ENOA, phosphopyruvate hydratase, Salmo salar [B5X1B5]

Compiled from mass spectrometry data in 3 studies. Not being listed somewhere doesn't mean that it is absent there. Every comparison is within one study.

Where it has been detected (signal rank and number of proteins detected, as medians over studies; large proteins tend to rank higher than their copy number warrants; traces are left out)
  telencephalon  rank 12 of 9700 (1 study)
  medulla oblongata  rank 14 of 9100 (1 study)
  cerebellum  rank 15 of 9300 (1 study)
  pituitary gland  rank 17 of 9400 (1 study)
  optic tectum  rank 19 of 9400 (1 study)
  skin mucus  rank 61 of 860 (1 study)
  foodcrust  rank 29 of 190 (1 study)